# Rattus norvegicus Prkrip1 PRKR interacting protein 1

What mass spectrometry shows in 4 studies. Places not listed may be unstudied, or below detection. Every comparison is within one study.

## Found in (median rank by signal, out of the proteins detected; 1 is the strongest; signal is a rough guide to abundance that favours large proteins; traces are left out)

- INS-1E cells	rank 3000 of 10000 (1 study)
- INS-1 cells	rank 2500 of 5000 (1 study)
- heart	rank 4200 of 6700 (1 study)
- heart primordium	rank 5000 of 7200 (1 study)

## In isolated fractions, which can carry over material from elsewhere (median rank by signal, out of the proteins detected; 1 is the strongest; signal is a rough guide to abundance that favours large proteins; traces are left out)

- INS-1E cells, membranes	rank 2500 of 9300 (1 study)

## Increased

- 25 Gy irradiation vs non-irradiated control, 3 days after, in heart tissue of adult male Lewis rats: 1.4× (n=3)

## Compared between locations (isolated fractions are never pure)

- cytoplasm vs total lysate, in Rattus norvegicus INS-1E cells: 1.5× lower (n=3)